Proximity partners of the PKA catalytic subunit Tpk2 in budding yeast (TurboID)

Tpk2 is one of three catalytic subunits of yeast cAMP-dependent protein kinase (PKA) and is the most divergent of the three. Cells carrying Tpk2 fused at its C-terminus to the TurboID biotin ligase were grown in glucose and given biotin, so that nearby proteins became biotinylated. These proteins were captured on streptavidin beads and compared with captures from untagged wild-type cells.

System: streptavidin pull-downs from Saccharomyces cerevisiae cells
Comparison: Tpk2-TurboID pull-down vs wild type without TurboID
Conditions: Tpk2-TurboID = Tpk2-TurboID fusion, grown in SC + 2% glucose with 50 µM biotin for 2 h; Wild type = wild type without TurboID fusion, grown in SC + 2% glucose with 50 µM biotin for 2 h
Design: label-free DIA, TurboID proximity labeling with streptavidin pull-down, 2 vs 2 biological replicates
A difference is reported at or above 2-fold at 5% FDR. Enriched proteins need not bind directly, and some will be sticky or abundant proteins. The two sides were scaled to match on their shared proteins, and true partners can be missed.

Of 2946 proteins tested, 51 were enriched.

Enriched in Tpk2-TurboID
gene	accession	protein name	fold change	replicates agreeing	q
AIM21	P40563	Altered inheritance of mitochondria protein 21	28×	2/2	0.004
AZF1	P41696	Transcription factor AZF1	26×	2/2	0.004
MSN2	P33748	Zinc finger protein MSN2	16×	2/2	0.004
SOK2	P53438	Protein SOK2	9.5×	2/2	0.007
BCY1	P07278	cAMP-dependent protein kinase regulatory subunit	9.4×	2/2	0.008
BSP1	Q06604	F-actin capping regulator BSP1	9×	2/2	0.007
CWC15	Q03772	Pre-mRNA-splicing factor CWC15	8.4×	2/2	0.02
PIG2	P40187	GSY2-interacting protein PIG2	7.4×	2/2	0.03
PMU1	P36069	Probable phosphoglycerate mutase PMU1	7×	2/2	0.01
SLU7	Q02775	Pre-mRNA-splicing factor SLU7	6.8×	2/2	0.01
HPC2	Q01448	Histone promoter control protein 2	6.7×	2/2	0.01
ENT2	Q05785	Epsin-2	6.3×	2/2	0.01
UME6	P39001	Transcriptional regulatory protein UME6	5.9×	2/2	0.02
NET1	P47035	Nucleolar protein NET1	5.9×	2/2	0.01
PDS1	P40316	Securin	5.8×	2/2	0.02
MSN4	P33749	Zinc finger protein MSN4	5.5×	2/2	0.01
YER034W	P40022	Uncharacterized protein YER034W	5.3×	2/2	0.03
YPL247C	Q12523	WD repeat-containing protein YPL247C	5.1×	2/2	0.01
MSS11	Q03825	Transcription activator MSS11	5×	2/2	0.01
CWC25	P53854	Pre-mRNA-splicing factor CWC25	5×	2/2	0.01
MRC1	P25588	Mediator of replication checkpoint protein 1	4.6×	2/2	0.01
YNL208W	P40159	Uncharacterized protein YNL208W	4.5×	2/2	0.01
RSA1	Q08932	Ribosome assembly 1 protein	4.2×	2/2	0.02
SIR4	P11978	Regulatory protein SIR4	4.1×	2/2	0.03
SLK19	Q08581	Kinetochore protein SLK19	3.9×	2/2	0.04
BNI4	P53858	Protein BNI4	3.7×	2/2	0.03
WHI4	Q07655	Protein WHI4	3.5×	2/2	0.03

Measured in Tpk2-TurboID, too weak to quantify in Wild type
gene	protein id	description	replicates detected
SRO77	P38163	Lethal(2) giant larvae protein homolog SRO77	2/2
GIP2	P40036	GLC7-interacting protein 2	2/2
YBL028C	P38202	UPF0642 protein YBL028C	2/2
YEH1	Q07804	Sterol esterase 1	2/2
TY2A-LR1/TY2A-DR1	P0C2J4	Transposon Ty2-LR1 Gag polyprotein	2/2
DCR2	Q05924	Phosphatase DCR2	2/2
SCC2	Q04002	Sister chromatid cohesion protein 2	2/2
VAC7	P53950	Vacuolar segregation protein 7	2/2
VNX1	P42839	Low affinity vacuolar monovalent cation/H(+) antiporter	2/2
DIG2	Q03373	Down-regulator of invasive growth 2	2/2
MKC7	P53379	Aspartic proteinase MKC7	2/2
SIP3	P38717	Membrane-anchored lipid-binding protein SIP3	2/2
PFK26	P40433	6-phosphofructo-2-kinase 1	2/2
PHO11/PHO12	P35842	Acid phosphatase PHO11	2/2
PMD1	P32634	Negative regulator of sporulation PMD1	2/2
OSW7	P43611	Outer spore wall protein 7	2/2
MPC2	P38857	Mitochondrial pyruvate carrier 2	2/2
YOL107W	Q12239	Transmembrane protein 115 homolog	2/2
CSI1	Q04368	Cop9 signalosome-interactor 1	2/2
SAW1	P39735	Single-strand annealing weakened protein 1	2/2
PAN3	P36102	PAN2-PAN3 deadenylation complex subunit PAN3	2/2
CTK1	Q03957	CTD kinase subunit alpha	2/2
REX2	P54964	Oligoribonuclease, mitochondrial	2/2
BUB2	P26448	Mitotic check point protein BUB2	2/2

Glucose- and stress-responsive transcription factors are among the top hits, including Azf1, Msn2, Msn4, Sok2 and Ume6, along with the regulatory subunit Bcy1. Several of these are known PKA substrates. The kinase regulator of glycolytic flux Pfk26 and the nucleolar protein Net1 also appear, while a few proteins detected in the Tpk2 captures but not in wild-type captures are vacuolar or membrane proteins that may reflect background binding rather than genuine neighbours.